# Vitis vinifera VIT_09s0002g04220 (Ras-related protein Rab7)

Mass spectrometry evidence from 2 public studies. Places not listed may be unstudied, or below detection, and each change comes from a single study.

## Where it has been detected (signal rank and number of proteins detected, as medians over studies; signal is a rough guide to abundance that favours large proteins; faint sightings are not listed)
- berry mesocarp [rank 730 of 1400 (1 study)]
- leaf petiole (Vitis vinifera with Grapevine red blotch virus) [rank 1600 of 4000 (1 study)]
- young leaf [rank 1300 of 2400 (1 study)]
- leaf petiole [rank 1600 of 3900 (1 study)]
- young leaf (Vitis vinifera with Grapevine red blotch virus) [rank 1400 of 2400 (1 study)]
- leaf [rank 1700 of 2900 (1 study)]
- leaf (Vitis vinifera with Grapevine red blotch virus) [rank 1800 of 3000 (1 study)]

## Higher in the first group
- berry mesocarp of Niagara Rosada grapevine; veraison vs pre-veraison: 1.7x (n=3)